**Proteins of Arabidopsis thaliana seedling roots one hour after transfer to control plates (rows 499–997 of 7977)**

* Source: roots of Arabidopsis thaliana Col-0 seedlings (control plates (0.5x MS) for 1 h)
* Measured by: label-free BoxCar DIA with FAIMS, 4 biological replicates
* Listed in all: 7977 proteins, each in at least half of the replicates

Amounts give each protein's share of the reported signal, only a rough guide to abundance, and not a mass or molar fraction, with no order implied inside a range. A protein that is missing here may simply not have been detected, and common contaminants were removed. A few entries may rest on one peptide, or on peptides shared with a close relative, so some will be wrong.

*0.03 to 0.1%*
Indole-3-acetaldehyde oxidase (AAO1); ATP-citrate synthase beta chain protein 1 (ACLB-1); ACT domain-containing protein ACR12 (ACR12); AIG2-like protein B (AIG2LB); Aldo-keto reductase family 4 member C8 (AKR4C8); L-ascorbate peroxidase S, chloroplastic/mitochondrial (APXS); ketose-bisphosphate aldolase class-II family protein (At1g18270); transmembrane protein (Protein of unknown function DUF2359%2C transmembrane) (AT1G70770.1); Expressed protein (At2g30930); P-loop containing nucleoside triphosphate hydrolases superfamily protein (At2g34560); MD-2-related lipid recognition domain-containing protein (AT3G44100.1); GroES-like zinc-binding alcohol dehydrogenase family protein (At3g56460); Proline--tRNA ligase, cytoplasmic (At3g62120); Isoleucine--tRNA ligase, cytoplasmic (At4g10320); NAD(P)-binding Rossmann-fold superfamily protein (At4g13180).
At4g24330 (At4g24330); Phosphorylase superfamily protein (At4g28940); NADH dehydrogenase [ubiquinone] flavoprotein 1, mitochondrial (At5g08530); catalytics (At5g11560); tryptophan synthase beta type 2 (AT5G38530.1); TLD-domain containing nucleolar protein (At5g39590); Thioredoxin-like protein Clot (At5g42850); Berberine bridge enzyme-like 24 (At5g44380); ATP synthase subunit delta', mitochondrial (At5g47030); hypothetical protein (AT5G50565.1); isopentenyl-diphosphate delta-isomerase (AT5G55610); tubulin beta chain 2 (AT5G62690.1); Aldolase-type TIM barrel family protein (AT5G64250); BAG family molecular chaperone regulator 7 (BAG7); BRASSINOSTEROID INSENSITIVE 1-associated receptor kinase 1 (BAK1).
Callose synthase 12 (CALS12); Cyclase-associated protein 1 (CAP1); Carbamoyl phosphate synthase arginine-specific large chain, chloroplastic (CARB); T-complex protein 1 subunit gamma (CCT3); Cyclin-dependent kinase C-1 (CDKC-1/CDKC-2); Cellulose synthase-like protein D3 (CSLD3); Peptidyl-prolyl cis-trans isomerase CYP20-1 (CYP20-1); Peptidyl-prolyl cis-trans isomerase CYP23 (CYP23); Remorin (DBP); DEK domain-containing chromatin-associated protein 4 (DEK4); Protein DUF642 L-GALACTONO-1,4-LACTONE-RESPONSIVE GENE 2 (DGR2); Dicarboxylate transporter 2.1, chloroplastic (DIT2-1); Phragmoplastin DRP1C (DRP1C); Chorismate synthase, chloroplastic (EMB1144); Enolase 1, chloroplastic (ENO1).
Expansin-A15 (EXPA15); Berberine bridge enzyme-like 22 (FAD-OXR); Fructose-bisphosphate aldolase 1, chloroplastic (FBA1); Glyceraldehyde-3-phosphate dehydrogenase GAPCP1, chloroplastic (GAPCP1); Aminomethyltransferase, mitochondrial (GDCST); Glutamate dehydrogenase 1 (GDH1); Glycerophosphodiester phosphodiesterase GDPDL3 (GDPDL3); Germin-like protein subfamily 2 member 1 (GLP4); 14-3-3-like protein GF14 psi (GRF3); Hydroxymethylglutaryl-CoA synthase (HMGS); Pyruvate dehydrogenase E1 component subunit alpha-2, mitochondrial (IAR4); Indole glucosinolate O-methyltransferase 5 (IGMT5); 3-isopropylmalate dehydratase large subunit, chloroplastic (IIL1); 3-isopropylmalate dehydrogenase 1, chloroplastic (IMDH1); Jacalin-related lectin 41 (JAL41).
Protein mago nashi homolog (MAGO); Mitochondrial Rho GTPase 1 (MIRO1); Probable mitochondrial-processing peptidase subunit alpha-1, mitochondrial (MPPalpha1); Nucleosome assembly protein 1;3 (NAP1;3); Phosphoethanolamine N-methyltransferase 2 (NMT2); Nuclear transport factor 2 (NTF2); Dolichyl-diphosphooligosaccharide--protein glycosyltransferase subunit 1A (OST1A); Pectin acetylesterase 7 (PAE7); Bifunctional aspartate aminotransferase and glutamate/aspartate-prephenate aminotransferase (PAT); Proteasome subunit beta type-2-B (PBD2); Proteasome subunit beta type-1 (PBF1); Protein disulfide isomerase-like 1-2 (PDIL1-2); Peroxidase 27 (PER27); 6-phosphogluconate dehydrogenase, decarboxylating 3, chloroplastic (PGD3); D-3-phosphoglycerate dehydrogenase 1, chloroplastic (PGDH1).
2,3-bisphosphoglycerate-independent phosphoglycerate mutase 1 (PGM1); Probable aquaporin PIP1-5 (PIP1-5); Pectinesterase/pectinesterase inhibitor 3 (PME3); Gamma-aminobutyrate transaminase POP2, mitochondrial (POP2); Serine/threonine-protein phosphatase 2A 65 kDa regulatory subunit A gamma isoform (PP2AA3); Insulin-degrading enzyme-like 1, peroxisomal (PXM16); Cytochrome b-c1 complex subunit 9, mitochondrial (QCR9); Glycine-rich RNA-binding protein 2, mitochondrial (RBG2); UDP-arabinopyranose mutase 1 (RGP1); Probable UDP-arabinopyranose mutase 5 (RGP5); Monofunctional riboflavin biosynthesis protein RIBA 3, chloroplastic (RIBA3); Probable ribose-5-phosphate isomerase 3, chloroplastic (RPI3); Large ribosomal subunit protein uL1y (RPL10AB); Large ribosomal subunit protein uL6x (RPL9D); 26S proteasome non-ATPase regulatory subunit 1 homolog A (RPN2A).
26S proteasome non-ATPase regulatory subunit 3 homolog A (RPN3A); Small ribosomal subunit protein eS1z (RPS3AA); Small ribosomal subunit protein eS1y (RPS3AB); Small ribosomal subunit protein uS3x (RPS3C); Small ribosomal subunit protein uS2z (RPSaA); 26S proteasome regulatory subunit 4 homolog B (RPT2B); 26S proteasome regulatory subunit S10B homolog B (RPT4B); Secretory carrier-associated membrane protein 5 (SCAMP5); Succinate dehydrogenase subunit 5, mitochondrial (SDH5); Short-chain dehydrogenase/reductase SDRA (SDRA); Protein transport protein SEC13 homolog A (SEC13A); Sulfite oxidase (SOX); Spermidine synthase 1 (SPDSYN1); Protein STRICTOSIDINE SYNTHASE-LIKE 12 (SSL12); Synaptotagmin-5 (SYT5).
Protein TEEBE (TEB); Multifunctional methyltransferase subunit TRM112 homolog A (TRM112A); Tubulin beta-7 chain (TUBB7); Ubiquitin-activating enzyme E1 1 (UBA1); UTP--glucose-1-phosphate uridylyltransferase 1 (UGP1); UDP-glycosyltransferase 74D1 (UGT74D1); UDP-glucuronic acid decarboxylase 3 (UXS3); Enhancer of mRNA-decapping protein 4 (VCS); V-type proton ATPase subunit d2 (VHA-d2); V-type proton ATPase subunit G1 (VHA-G1); Probable xyloglucan endotransglucosylase/hydrolase protein 18 (XTH18); VAMP-like protein YKT61 (YKT61); ATP synthase protein YMF19 (YMF19); Zinc transporter 2 (ZIP2).

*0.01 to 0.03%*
Homoarginine-6-hydroxylase 2-ODD-C23.1 (2ODDC23.1); 4-coumarate--CoA ligase-like 7 (4CLL7); 5-formyltetrahydrofolate cyclo-ligase, mitochondrial (5FCL); ADP,ATP carrier protein 3, mitochondrial (AAC3); ABC transporter D family member 2, chloroplastic (ABCC2); ABC transporter G family member 34 (ABCG34); ABC transporter I family member 20 (ABCI20); Acetyl-CoA acetyltransferase 1 (ACCT1); Acyl-coenzyme A oxidase 2, peroxisomal (ACX2); Actin-depolymerizing factor 3 (ADF3); Arogenate dehydratase 5, chloroplastic (ADT5); ADP-ribosylation factor GTPase-activating protein AGD5 (AGD5); Serine--glyoxylate aminotransferase (AGT1); Protein AIG2 C (AIG2C); Alanine--tRNA ligase (ALATS); Aldehyde dehydrogenase family 2 member B4, mitochondrial (ALDH2B4); ALA-interacting subunit 5 (ALIS5); Acetolactate synthase, chloroplastic (ALS).
Annexin D4 (ANN4); AP-2 complex subunit mu (AP2M); AP-4 complex subunit mu (AP4M); Aminopeptidase M1 (APM1); ADP-ribosylation factor 3 (ARF3); Large ribosomal subunit protein uL3z (ARP1); Actin-related protein 4 (ARP4); Alpha-soluble NSF attachment protein 2 (ASNAP2); Aspartate aminotransferase, mitochondrial (ASP1); pectinesterase (Protein of unknown function%2C DUF538) (At1g02816); 3-hydroxyisobutyryl-CoA hydrolase-like protein 5 (At1g06550); Histone H1.1 (At1g06760); Histone H4 (At1g07660); RmlC-like cupins superfamily protein (At1g07750); Leucine--tRNA ligase, cytoplasmic (At1g09620); semialdehyde dehydrogenase family protein (At1g14810); Alba DNA/RNA-binding protein (AT1G20220.1); Calcium-binding EF hand family protein (At1g21630).
2-oxoadipate dioxygenase/decarboxylase (At1g27030); Probable methyltransferase PMT24 (At1g29470); double-stranded DNA-binding family protein (AT1G29850); NOP56-like pre RNA processing ribonucleoprotein (At1g56110); Probable elongation factor 1-gamma 2 (At1g57720); Probable nucleoredoxin 1 (At1g60420); calmodulin 4 (AT1G66410.1); Putative clathrin assembly protein At2g01600 (At2g01600); Probable N-acetyl-gamma-glutamyl-phosphate reductase, chloroplastic (At2g19940); NADH dehydrogenase [ubiquinone] 1 alpha subcomplex subunit 9, mitochondrial (At2g20360); Coatomer subunit alpha-2 (At2g21390); Adenine nucleotide alpha hydrolases-like superfamily protein (At2g21620); Thioesterase superfamily protein (At2g22230); GDSL esterase/lipase At2g23540 (At2g23540); early endosome antigen (At2g32240); Chaperonin CPN60-like 1, mitochondrial (At2g33210); NADH dehydrogenase [ubiquinone] 1 alpha subcomplex subunit 13-B (At2g33220); RNA-binding (RRM/RBD/RNP motifs) family protein (At2g33410).
SecY protein transport family protein (AT2G34250); Eukaryotic translation initiation factor 2 subunit alpha homolog (At2g40290); Endochitinase At2g43610 (At2g43610); Desiccation-related protein At2g46140 (At2g46140); Histidine--tRNA ligase, cytoplasmic (At3g02760); Putative 4-hydroxy-4-methyl-2-oxoglutarate aldolase 1 (At3g02770); O-Glycosyl hydrolases family 17 protein (At3g04010); Protein prenylyltransferase superfamily protein (AT3G04830); Cytochrome b561 and DOMON domain-containing protein At3g07570 (At3g07570); Small nuclear ribonucleoprotein family protein (AT3G11500); Peroxisomal 2,4-dienoyl-CoA reductase [(3E)-enoyl-CoA-producing] (At3g12800); Chaperonin CPN60-like 2, mitochondrial (At3g13860); Malate dehydrogenase 2, mitochondrial (At3g15020); GroES-like zinc-binding alcohol dehydrogenase family protein (At3g15090); Galactose mutarotase-like superfamily protein (At3g17940); cytochrome P450%2C family 705%2C subfamily A%2C polypeptide 21 (At3g20120); Glutathione reductase, cytosolic (At3g24170); Alpha-mannosidase At3g26720 (At3g26720).
FAD/NAD(P)-binding oxidoreductase family protein (At3g44190); kinase-like protein (At3g46280); Malate dehydrogenase, chloroplastic (At3g47520); ATP synthase subunit d, mitochondrial (At3g52300); nodulin/glutamine synthase-like protein (At3g53180); Cleavage and polyadenylation specificity factor (CPSF) A subunit protein (AT3G55200.1); Tubulin binding cofactor C domain-containing protein (At3g57890); complex 1 family protein / LVR family protein (AT3G62810); Remorin family protein (At4g00670); monopolar spindle protein (DUF1138) (AT4G00860.1); Probable glucan endo-1,3-beta-glucosidase At4g16260 (At4g16260); oxidoreductase%2C zinc-binding dehydrogenase family protein (AT4G21580); Ribosomal protein L7Ae/L30e/S12e/Gadd45 family protein (At4g22380); Probable caffeoyl-CoA O-methyltransferase At4g26220 (At4g26220); SPFH/Band 7/PHB domain-containing membrane-associated protein family (At4g27585); Alkaline-phosphatase-like family protein (At4g29700); ATP-dependent RNA helicase (At4g30010); Glucan endo-1,3-beta-glucosidase 5 (At4g31140).
NAD(P)-binding Rossmann-fold superfamily protein (At4g33360); PLC-like phosphodiesterases superfamily protein (At4g36945); retinal-binding protein (AT5G01010); Coatomer subunit delta (At5g05010); transmembrane/coiled-coil protein (Protein of unknown function DUF106%2C transmembrane) (At5g06660); Pyruvate kinase family protein (AT5G08570.1); NAD(P)-binding Rossmann-fold superfamily protein (At5g10730); S-adenosyl-L-methionine-dependent methyltransferases superfamily protein (At5g10830); ATP synthase E chain (AT5G15320); AAA-type ATPase family protein (At5g16930); Protein phosphatase 1 regulatory inhibitor subunit PPP1R7 homolog (At5g19680); ARM repeat superfamily protein (AT5G19820.1); Glycosyl hydrolase family protein (AT5G20950); Mevalonate kinase (At5g27450); GDP-mannose 3,5-epimerase (At5g28840); ARM repeat superfamily protein (AT5G36230); Probable mitochondrial saccharopine dehydrogenase-like oxidoreductase At5g39410 (At5g39410); CASP-like protein 1B1 (At5g44550).
Molybdenum cofactor sulfurase family protein (At5g44720); Bifunctional inhibitor/lipid-transfer protein/seed storage 2S albumin superfamily protein (AT5G46890.1); NADH dehydrogenase [ubiquinone] 1 beta subcomplex subunit 8, mitochondrial (At5g47570); Uncharacterized protein At5g48480 (At5g48480); Probable NADH dehydrogenase [ubiquinone] 1 alpha subcomplex subunit 5, mitochondrial (At5g52840); Transport protein particle (TRAPP) component (At5g54750); Pyruvate kinase family protein (AT5G56350.1); Probable cytochrome c oxidase subunit 5C-3 (At5g61310); stress up-regulated Nod 19 protein (AT5G61820); Probable pectate lyase 22 (At5g63180); Embryo-specific protein ATS3A (ATS3A); Copper transport protein ATX1 (ATX1); UDP-D-apiose/UDP-D-xylose synthase 2 (AXS2); Serine/threonine protein phosphatase 2A regulatory subunit B''beta (B''BETA/B''GAMMA); 2-Cys peroxiredoxin BAS1, chloroplastic (BAS1); Beta carbonic anhydrase 5, chloroplastic (BCA5); Biotin carboxyl carrier protein of acetyl-CoA carboxylase 1, chloroplastic (BCCP1); Beta-adaptin-like protein A (BETAA-AD).
Beta-adaptin-like protein B (BETAB-AD); Beta-D-glucopyranosyl abscisate beta-glucosidase (BGLU18); Brefeldin A-inhibited guanine nucleotide-exchange protein 5 (BIG5); Protein BONZAI 1 (BON1); Protein BONZAI 2 (BON2); Protein BTR1 (BTR1); Exportin-2 (CAS); Cathepsin B-like protease 2 (CATHB2); Serine/threonine-protein kinase 52 (CBC2); H/ACA ribonucleoprotein complex subunit 4 (CBF5); NADH--cytochrome b5 reductase 1 (CBR1); T-complex protein 1 subunit theta (CCT8); Cystathionine gamma-synthase 1, chloroplastic (CGS1); Clathrin heavy chain 1 (CHC1); Casein kinase II subunit alpha-1 (CKA1); Chaperone protein ClpC2, chloroplastic (CLPC2); Cytochrome c oxidase subunit 5b-2, mitochondrial (COX5B-2); Calcium-dependent protein kinase 3 (CPK3).
Calcium-dependent protein kinase 6 (CPK6); 20 kDa chaperonin, chloroplastic (CPN20); Chaperonin 60 subunit beta 3, chloroplastic (CPN60B3); COP9 signalosome complex subunit 2 (CSN2); COP9 signalosome complex subunit 3 (CSN3); Citrate synthase 3, peroxisomal (CSY3); Beta-fructofuranosidase, insoluble isoenzyme CWINV1 (CWINV1); Probable carboxylesterase 5 (CXE5); Probable cytosolic oligopeptidase A (CYOP); Peptidyl-prolyl cis-trans isomerase CYP19-3 (CYP19-3); Cytochrome P450 705A5 (CYP705A5); Cytochrome P450 83B1 (CYP83B1); Cytochrome P450 86A2 (CYP86A2); Mannose-1-phosphate guanylyltransferase 1 (CYT1); LL-diaminopimelate aminotransferase, chloroplastic (DAP); Diaminopimelate epimerase, chloroplastic (DAPF); Protein DUF642 L-GALACTONO-1,4-LACTONE-RESPONSIVE GENE 1 (DGR1); Dihydroxy-acid dehydratase, chloroplastic (DHAD).
Phospho-2-dehydro-3-deoxyheptonate aldolase 1, chloroplastic (DHS1); Dirigent protein 14 (DIR14); Dirigent protein 21 (DIR21/DIR17); Dirigent protein 6 (DIR6); Dynamin-2A (DRP2A); Dynamin-related protein 3A (DRP3A); 7-dehydrocholesterol reductase (DWF5); Pyruvate dehydrogenase E1 component subunit alpha-1, mitochondrial (E1 ALPHA); ERBB-3 BINDING PROTEIN 1 (EBP1); Calcium-transporting ATPase 4, endoplasmic reticulum-type (ECA4); Eukaryotic translation initiation factor isoform 4G-1 (EIF(ISO)4G1); Arginine--tRNA ligase, chloroplastic/mitochondrial (EMB1027); Early nodulin-like protein 14 (ENODL14); Early nodulin-like protein 15 (ENODL15); Early nodulin-like protein 2 (ENODL2); Protein EXORDIUM-like 2 (EXL2); Expansin-A4 (EXPA4); Expansin-B3 (EXPB3).
Fatty alcohol:caffeoyl-CoA acyltransferase (FACT); Fumarylacetoacetase (FAH); Oxaloacetate tautomerase FAHD1, mitochondrial (FAHD1); Fructose-bisphosphate aldolase 4, cytosolic (FBA4); rRNA 2'-O-methyltransferase fibrillarin 1 (FIB1); Fasciclin-like arabinogalactan protein 10 (FLA10); Superoxide dismutase [Fe] 1, chloroplastic (FSD1); Glucose-6-phosphate 1-dehydrogenase 5, cytoplasmic (G6PD5); Galactokinase (GAL1); Gamma carbonic anhydrase-like 1, mitochondrial (GAMMACAL1); Guanosine nucleotide diphosphate dissociation inhibitor 2 (GDI2); Putative GDP-L-fucose synthase 2 (GER2); ATPase GET3A (GET3A); Gamma-glutamyl peptidase 1 (GGP1); Glutamine synthetase cytosolic isozyme 1-1 (GLN1-1); Glutamine synthetase cytosolic isozyme 1-4 (GLN1-4); Glutamine synthetase cytosolic isozyme 1-5 (GLN1-5); Glycolate oxidase 2 (GLO2).
Glycolate oxidase 3 (GLO5); Glycolipid transfer protein 1 (GLTP1); Ferredoxin-dependent glutamate synthase 2, chloroplastic (GLU2); Glyoxylate/succinic semialdehyde reductase 1 (GLYR1); Probable glutathione peroxidase 3, mitochondrial (GPX3); 14-3-3-like protein GF14 chi (GRF1); 14-3-3-like protein GF14 nu (GRF7); GRR1-like protein 1 (GRH1); Glutathione synthetase, chloroplastic (GSH2); Glutathione S-transferase U13 (GSTU13); Glutathione S-transferase U26 (GSTU26); Glutathione S-transferase U7 (GSTU7); Glutathione S-transferase U8 (GSTU8); Glutathione S-transferase Z1 (GSTZ1); 2-hydroxyacyl-CoA lyase (HACL); Beta-hexosaminidase 1 (HEXO1); Beta-hexosaminidase 3 (HEXO3); Adenylylsulfatase HINT1 (HINT1).
Imidazole glycerol phosphate synthase hisHF, chloroplastic (HISN4); Heat shock 70 kDa protein 17 (HSP70-17); Heat shock 70 kDa protein 3 (HSP70-3); Heat shock 70 kDa protein 7, chloroplastic (HSP70-7); Heat shock 70 kDa protein 9, mitochondrial (HSP70-9); Shikimate O-hydroxycinnamoyltransferase (HST); Indole glucosinolate O-methyltransferase 1 (IGMT1); Indole-3-glycerol phosphate synthase, chloroplastic (IGPS); Importin subunit alpha-2 (IMPA2); Jacalin-related lectin 20 (JAL20); SNARE-interacting protein KEULE (KEU); Kinesin-like protein KIN-7B (KIN7B); Long chain acyl-CoA synthetase 4 (LACS4); Long chain acyl-CoA synthetase 6, peroxisomal (LACS6); Leucine aminopeptidase (LKHA4); Dihydrolipoyl dehydrogenase 1, chloroplastic (LPD1); Sm-like protein LSM3B (LSM3B); Dihydrolipoyllysine-residue acetyltransferase component 4 of pyruvate dehydrogenase complex, chloroplastic (LTA2).
Diaminopimelate decarboxylase 2, chloroplastic (LYSA2); Methionine S-methyltransferase (MMT1); Monooxygenase 2 (MO2); Peptide methionine sulfoxide reductase B6 (MSRB6); Methylenetetrahydrofolate reductase (NADH) 1 (MTHFR1); Methylenetetrahydrofolate reductase (NADH) 2 (MTHFR2); N-terminal acetyltransferase A complex auxiliary subunit NAA15 (NAA15); NAD-dependent malic enzyme 2, mitochondrial (NAD-ME2); NADH dehydrogenase [ubiquinone] iron-sulfur protein 2 (NAD7); Nucleosome assembly protein 1;1 (NAP1;1); NADH-ubiquinone oxidoreductase chain 6 (ND6); Nucleoside diphosphate kinase II, chloroplastic (NDPK2); Nuclear transcription factor Y subunit B-1 (NFYB1); Nitrilase 2 (NIT2); Nitrilase 3 (NIT3); Omega-amidase, chloroplastic (NLP3); Nuclear transport factor 2B (NTF2B); Nudix hydrolase 3 (NUDT3).
Nuclear pore complex protein NUP160 (NUP160); Cysteine synthase, mitochondrial (OASC); Dolichyl-diphosphooligosaccharide--protein glycosyltransferase subunit 1B (OST1B); Probable dolichyl-diphosphooligosaccharide--protein glycosyltransferase subunit 3B (OST3B); Glutamine--tRNA ligase, cytoplasmic (OVA9); Polyadenylate-binding protein 2 (PAB2); Polyadenylate-binding protein 4 (PAB4); Polyadenylate-binding protein 8 (PAB8); Proteasome subunit alpha type-1-B (PAF2); Proteasome subunit alpha type-3 (PAG1); Bifunctional purple acid phosphatase 26 (PAP26); Proteasome subunit beta type-3-A (PBC1); Proteasome subunit beta type-5-A (PBE1); Proteasome subunit beta type-4 (PBG1); Phosphoenolpyruvate carboxykinase (ATP) 1 (PCK1); Pyridoxal 5'-phosphate synthase subunit PDX1.1 (PDX11); Peroxidase 23 (PER23); Peroxidase 72 (PER72).
Prefoldin subunit 2 (PFD2); Pyrophosphate--fructose 6-phosphate 1-phosphotransferase subunit beta 1 (PFP-BETA1); 6-phosphogluconate dehydrogenase, decarboxylating 2 (PGD2); Inorganic phosphate transporter 1-1 (PHT1-1/PHT1-2); Aquaporin PIP1-2 (PIP1-2); Aquaporin PIP2-3 (PIP2-3); Phospholipase D delta (PLDDELTA); Malate dehydrogenase 1, peroxisomal (PMDH1); Phosphomannomutase (PMM); PRA1 family protein A3 (PRA1A3); Phosphoserine aminotransferase 2, chloroplastic (PSAT2); Oxygen-evolving enhancer protein 1-2, chloroplastic (PSBO2); Phosphoribosylformylglycinamidine cyclo-ligase, chloroplastic (PUR5); Plant UBX domain-containing protein 6 (PUX6); Probable peroxygenase 4 (PXG4); Beta-ureidopropionase (PYD3); Abscisic acid receptor PYR1 (PYR1); Ras-related protein RABE1c (RABE1C).
Ras-related protein RABF2b (RABF2B); Ras-related protein RABG3e (RABG3E); Ubiquitin receptor RAD23b (RAD23B); DNA repair RAD52-like protein 2, chloroplastic (RAD52-2); Ribulose bisphosphate carboxylase small subunit 3B, chloroplastic (RBCS-3B/RBCS-2B); Protein RER1B (RER1B); Ferredoxin--NADP reductase, root isozyme 1, chloroplastic (RFNR1); Probable galactinol--sucrose galactosyltransferase 6 (RFS6); Protein ROOT HAIR DEFECTIVE 3 (RHD3); Heterogeneous nuclear ribonucleoprotein 1 (RNP1); MD-2-related lipid-recognition protein ROSY1 (ROSY1); Large ribosomal subunit protein uL16z (RPL10A); Large ribosomal subunit protein uL13w (RPL13AD); Large ribosomal subunit protein eL20x (RPL18AC); Large ribosomal subunit protein eL19x (RPL19A); Large ribosomal subunit protein eL21z/eL21y (RPL21A/RPL21E); Large ribosomal subunit protein uL23z (RPL23AA/RPL23AB); Large ribosomal subunit protein eL24z (RPL24A).
Large ribosomal subunit protein uL15y (RPL27AB); Large ribosomal subunit protein eL32y (RPL32B); Large ribosomal subunit protein uL29z (RPL35A); Large ribosomal subunit protein eL36z (RPL36A); Large ribosomal subunit protein eL43y (RPL37AC); 26S proteasome non-ATPase regulatory subunit 4 homolog (RPN10); 26S proteasome non-ATPase regulatory subunit 8 homolog A (RPN12A); 26S proteasome non-ATPase regulatory subunit 12 homolog A (RPN5A); 26S proteasome non-ATPase regulatory subunit 7 homolog A (RPN8A); Large ribosomal subunit protein uL10y (RPP0B); Large ribosomal subunit protein P2w (RPP2D); Small ribosomal subunit protein uS10m (RPS10); Small ribosomal subunit protein eS12z (RPS12A); Small ribosomal subunit protein eS17z (RPS17A); Small ribosomal subunit protein eS24y (RPS24B); Small ribosomal subunit protein eS25y (RPS25B); Small ribosomal subunit protein eS28x (RPS28C); Small ribosomal subunit protein uS5x (RPS2C).
Small ribosomal subunit protein uS4y (RPS9C); 26S proteasome regulatory subunit 7 homolog A (RPT1A); Serine/arginine-rich splicing factor RS41 (RS41); Glycine-rich RNA-binding protein RZ1C (RZ1C); Adenosylhomocysteinase 2 (SAHH2); 3'(2'),5'-bisphosphate nucleotidase 1 (SAL1); S-adenosylmethionine synthase 2 (SAM2); Subtilisin-like protease SBT1.8 (SBT1.8); Serine/arginine-rich splicing factor SC35 (SC35); Secretory carrier-associated membrane protein 3 (SCAMP3); Succinate dehydrogenase subunit 6, mitochondrial (SDH6); Exocyst complex component SEC15B (SEC15B); Protein transport protein SEC23 F (SEC23F); Protein transport protein SEC24 A (SEC24A); Protein transport protein SEC24 B (SEC24B); Exocyst complex component SEC5B (SEC5B); Protein SIEVE ELEMENT OCCLUSION B (SEOB); S-formylglutathione hydrolase (SFGH).
Protein SUPPRESSOR OF K(+) TRANSPORT GROWTH DEFECT 1 (SKD1); Sucrose nonfermenting 4-like protein (SNF4); Cytosolic sulfotransferase 16 (SOT16); Sucrose-phosphate synthase 1 (SPS1); Serine/threonine-protein kinase SRK2G (SRK2G); Protein STRICTOSIDINE SYNTHASE-LIKE 9 (SSL9); Sucrose synthase 1 (SUS1); Syntaxin-132 (SYP132); Myrosinase 5 (TGG5); Threonine--tRNA ligase, mitochondrial 1 (THRRS); Eukaryotic translation initiation factor 3 subunit A (TIF3A1); Eukaryotic translation initiation factor 3 subunit I (TIF3I1); Eukaryotic translation initiation factor 3 subunit K (TIF3K1); Eukaryotic initiation factor 4A-2 (TIF4A-2); Temperature-induced lipocalin-1 (TIL); Probable aquaporin TIP2-2 (TIP2-2); Aquaporin TIP2-3 (TIP2-3); Transketolase-1, chloroplastic (TKL-1).
Translocase of chloroplast 34, chloroplastic (TOC34); Probable alpha,alpha-trehalose-phosphate synthase [UDP-forming] 7 (TPS7); Transportin-1 (TRN1); Threonine synthase 1, chloroplastic (TS1); Tubulin alpha-1 chain (TUBA1); Ubiquitin-conjugating enzyme E2 27 (UBC27); Ubiquitin C-terminal hydrolase 13 (UBP13); UDP-glucose 6-dehydrogenase 4 (UGD4); UTP--glucose-1-phosphate uridylyltransferase 2 (UGP2); UDP-glycosyltransferase 74B1 (UGT74B1); Uridine/cytidine kinase UKL1, chloroplastic (UKL2); Mitochondrial outer membrane protein porin 2 (VDAC2); V-type proton ATPase subunit a3 (VHA-a3); V-type proton ATPase subunit d1 (VHA-d1); Villin-3 (VLN3); Villin-4 (VLN4); Vesicle transport v-SNARE 11 (VTI11); Protein WALLS ARE THIN 1 (WAT1).
Xyloglucan endotransglucosylase/hydrolase protein 24 (XTH24); Obg-like ATPase 1 (YchF1).